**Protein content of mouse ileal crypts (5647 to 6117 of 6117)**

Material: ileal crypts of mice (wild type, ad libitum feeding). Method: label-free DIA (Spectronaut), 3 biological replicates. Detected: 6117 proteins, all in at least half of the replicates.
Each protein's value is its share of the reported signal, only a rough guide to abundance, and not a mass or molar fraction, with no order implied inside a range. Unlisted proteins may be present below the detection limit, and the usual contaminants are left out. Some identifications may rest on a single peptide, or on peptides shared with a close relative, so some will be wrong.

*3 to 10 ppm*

* Abcc10
* Abhd17c
* Abhd4
* Actn3
* Adar
* Adck1
* Agrn
* Ak1
* Akap10
* Akr1b7
* Alg12
* Alg13
* Alg6
* Anapc2
* Anln
* Ap4m1
* Aplp2
* Apobec3
* Aqp4
* Arap2
* Arhgap11a
* Arhgef38
* Arl14ep
* Arl6ip6
* Armcx3
* Ate1
* Atf2
* Atg16l1
* Atm
* Atp11c
* B3galt4
* B4galt7
* Bach1
* Basp1
* Bcam
* Bhlha15
* Bloc1s1
* Bltp1
* Bnip3l
* Bod1l
* Brat1
* Brd9
* Brwd3
* Btbd9
* Ca1
* Caap1
* Camlg
* Cbl
* Ccdc61
* Ccdc90b
* Ccl25
* Ccnb1
* Ccnt1
* Cdc42ep1
* Cdca2
* Cdca5
* Cdca7
* Cdyl
* Cebpz
* Celf2
* Cemip2
* Chaf1b
* Chka
* Clasp1
* Clcn2
* Cln8
* Cnksr2/Cnksr3
* Commd4
* Cpeb3/Cpeb2
* Crb3
* Crls1
* Ctdspl
* Ctif
* Cttnbp2nl
* Cyp2u1
* D2hgdh
* Daglb
* Dalrd3
* Dapp1
* Dcaf11
* Dcbld1
* Defa-rs2
* Dennd3
* Dhrsx
* Dhx36
* Dido1
* Dnm3
* Dock2
* Drc3
* Dtd1
* Dusp12
* Dyrk1a
* Ears2
* Ect2
* Eno3
* Enpp1
* Eogt
* Epha2
* Esr1
* Evl
* Fam185a
* Fam234b
* Fam83d
* Ferry3
* Fez2
* Fgr
* Fhip2b
* Fmo2
* Fnbp4
* Fut2
* G6pc1
* Gbp1
* Gbp3
* Gip
* Git2
* Gmeb1
* Gnptg
* Gpatch4
* Gpatch8
* Gprc5a
* Gprin3
* Gramd1c
* Grap2
* Gtf2h5
* Gtpbp6
* Gucy1a1
* Hacl1
* Haspin
* Haus5
* Hdgfl3
* Heatr5a
* Hlcs
* Hmg20a
* Hmmr
* Homer1
* Igsf8
* Igsf9
* Ino80c
* Inpp5d
* Ints12
* Iqsec1
* Ireb2
* Irf8
* Itih1
* Itih2
* Kansl3
* Kdm3b
* Khnyn
* Klhdc4
* Lamb1
* Lamc1
* Lck
* Ldhd
* Leng9
* Limd2
* Lmcd1
* Lmf2
* Lrp4
* Lyrm7
* Lysmd3
* Macroh2a2
* Mafg
* Mapda
* Marchf6
* Mcrs1
* Med11
* Med15
* Med31
* Med4
* Med7
* Melk
* Mertk
* Met
* Mettl3
* Mfsd9
* Mgat4b
* Mitd1
* Mnat1
* Mocos
* Mphosph8
* Mpnd
* Mprip
* Mpv17
* Mrs2
* Msl3
* Msto1
* mt-Co3
* Mterf4
* Mtfmt
* Mtmr3
* Mtmr6
* Mtrfr
* Mug1
* Myo9b
* Naa11
* Nbea
* Ncaph2
* Nek6
* Neo1
* Neurl3
* Nme4
* Nol8
* Noxo1
* Nsd3
* Nsmce2
* Nsmce3
* Nt5c2
* Nudt9
* Oas3
* Ocm
* Ocrl
* Optn
* Orc1
* Orc2
* Osbpl3
* Otud7b
* P01662 Ig kappa chain V-III region ABPC 22/PC 9245
* P01819 Ig heavy chain V region MOPC 141
* Pcmtd1
* Pea15
* Pex11g
* Pex16
* Pex39
* Pgghg
* Phf14
* Phlpp2
* Pign
* Pih1d1
* Pik3ap1
* Pik3ca
* Pkig
* Plch1
* Plin4
* Pmf1
* Pnpla8
* Polr2k
* Polr3b
* Polr3h
* Pomgnt2
* Pop4
* Postn
* Ppfibp1
* Ppp1r11
* Ppp1r12c
* Prelp
* Prmt3
* Prorp
* Prpf39
* Ptpn18
* Ptprj
* Ptprn2
* Ptrh1
* Pyroxd1
* Q5XFZ0 UPF0711 protein C18orf21 homolog
* Rab3c
* Rai14
* Rbm45
* Rbmxl1
* Reep5
* Retreg2
* Rictor
* Rnf149
* Rpap1
* Rps6kb2
* Rpusd2
* Rpusd3
* Rragd
* Rybp
* Sardh
* Scrn3
* Serf2
* Serpinh1
* Sfr1
* Sidt1
* Sigmar1
* Sil1
* Sipa1l1
* Sirt7
* Slc16a3
* Slc26a3
* Slc35c2
* Slc36a1
* Slc38a1
* Slc6a20a
* Slc6a4
* Slc7a6
* Smarca1
* Smim14
* Smpdl3b
* Smyd2
* Smyd3
* Snap47
* Snupn
* Sp100
* Sp3
* Spats2
* Spc24
* Srfbp1
* Ssna1
* Stard5
* Stat5b
* Stxbp1
* Sumo2
* Taf1
* Taf5
* Taf8
* Tasor2
* Tbc1d1
* Tbc1d25
* Tbpl1
* Tdp1
* Terf2
* Tex10
* Timeless
* Tlk2/Tlk1
* Tmcc1
* Tmcc3
* Tmco3
* Tmem143
* Tmem168
* Tmem263
* Tnfrsf11a
* Tnik
* Tnk1
* Trim26
* Trim32
* Trio
* Ttc17
* Ttc19
* Ttyh2
* Tusc3
* Ube2d1
* Ube2o
* Ube3b
* Ubr3
* Ubr5
* Ugcg
* Uhrf2
* Uqcr11
* Vav2
* Vgll4
* Vipr1
* Vps18
* Vps37b
* Vps50
* Vtn
* Wdr45b
* Wdr89
* Wrap53
* Xxylt1
* Yap1
* Zbtb33
* Zc3h13
* Zdhhc17
* Znf280d
* Znf330
* Znf687

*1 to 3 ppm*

* Abl1
* Aff4
* Amy1/Amy2a5
* Ankib1
* Arvcf
* Atp10d
* Atp9b
* Atraid
* Bin2
* Bst2
* Cav1
* Ccdc91
* Cd151
* Cdk18
* Cers5
* Clcn5
* Cpeb4
* Crcp
* Crebbp
* Dhps
* Etfbkmt
* Fam135a
* Fbxo30
* Fchsd2
* Fiz1
* Ggcx
* Gins1
* Gk5
* Gmnn
* Gpsm2
* Gxylt1
* H2-Eb1
* Hltf
* Hrg
* Hspbap1
* Ighmbp2
* Ing1
* Iqsec2
* Irs2
* Itih4
* Kmt2a
* Kmt5a
* Leprot
* Lrig1
* Lrrc75a
* Lypd8
* Maf1
* Map3k2
* Mef2a/Mef2d/Mef2c
* Metap1d
* Mettl15
* Mfap4
* Myo10
* Ninj1
* Nsun5
* Otulin
* Pbx1
* Pde8b
* Pla2g6
* Pnpla7
* Pole3
* Polg
* Polrmt
* Ppp4r3b
* Prr14
* Pzp
* Q9CPS8 Small membrane A-kinase anchor protein
* Rab31
* Rasef
* Rc3h1
* Rchy1
* Rnf181
* Runx3
* Shcbp1
* Sirt6
* Slc2a2
* Smarcal1
* Sst
* Stk11ip
* Tacc2
* Taf2
* Tasor
* Tent4b
* Timm21
* Tmem117
* Tmem98
* Ttf1
* U2af1l4
* Ubxn2a
* Was
* Zmym3
* Zwilch
* Zyg11b

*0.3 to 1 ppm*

* Adamdec1
* Cyld
* Cyp39a1
* Dop1b
* E2f4
* Heatr6
* Klhl22
* Lzts2
* Meak7
* Mgrn1
* Mindy2
* Mt1
* Osbpl10
* Plpp1
* Q8C5K5 Uncharacterized protein CXorf38 homolog
* Scgn
* Shank2
* Vezt

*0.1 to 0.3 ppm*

* Nmnat1
* Szt2
* Zkscan3